GDP-mannose 4,6-dehydratase (VIT_04s0023g03170), Vitis vinifera

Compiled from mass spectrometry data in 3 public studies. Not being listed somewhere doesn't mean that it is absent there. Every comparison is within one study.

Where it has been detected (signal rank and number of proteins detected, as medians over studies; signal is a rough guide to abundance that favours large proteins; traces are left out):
* berry skin | rank 510 of 940 (1 study)
* berry skin (Vitis vinifera with Vitis berlandieri with Vitis riparia) | rank 580 of 1000 (1 study)
* leaf petiole (Vitis vinifera with Grapevine red blotch virus) | rank 1400 of 4000 (1 study)
* leaf petiole | rank 1500 of 3900 (1 study)
* berry mesocarp | rank 920 of 1400 (1 study)

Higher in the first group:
* veraison vs pre-veraison [berry mesocarp of Niagara Rosada grapevine]: 2.8-fold (n=3)

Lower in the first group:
* post-veraison vs veraison [berry mesocarp of Niagara Rosada grapevine]: 2.5-fold (n=3)